SAUSA300_0339 (Luciferase-like domain-containing protein) in Staphylococcus aureus

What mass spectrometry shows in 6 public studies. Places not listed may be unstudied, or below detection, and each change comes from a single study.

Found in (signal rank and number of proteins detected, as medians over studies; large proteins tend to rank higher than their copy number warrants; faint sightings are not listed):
cultured cells; #840 of 1400 (4 studies, 550 to 1200)

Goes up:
cells of Staphylococcus aureus USA300 LAC grown in TSB | 6 h vs 3 h of growth | 2.3-fold (n=4)
cells of Staphylococcus aureus USA300 LAC grown in TSB | 16 h vs 3 h of growth | 5.5-fold (n=4)
secreted proteins from Staphylococcus aureus USA300 LAC cultures grown in TSB | 16 h vs 3 h of growth | 2.2-fold (n=4)
Staphylococcus aureus JE2 (MRSA) cultures grown on agar | growth on bovine serum vs growth on BHI | 4.8-fold (n=5)
Staphylococcus aureus JE2 (MRSA) cultures grown on agar | growth in milk vs growth on BHI | 4.3-fold (n=5)